Equus caballus CD9, Tetraspanin

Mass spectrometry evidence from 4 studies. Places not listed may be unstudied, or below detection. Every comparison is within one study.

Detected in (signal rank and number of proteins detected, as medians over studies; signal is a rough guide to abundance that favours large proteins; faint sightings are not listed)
- superficial digital flexor tendon	no. 140 of 4600 (1 study)
- deep digital flexor tendon	no. 150 of 3900 (1 study)
- common digital extensor tendon	no. 180 of 3800 (1 study)
- articular cartilage	no. 640 of 3000 (1 study)
- seminal plasma	no. 380 of 550 (1 study)
- right atrium	no. 2000 of 4800 (1 study)
- right ventricle	no. 2800 of 4600 (1 study)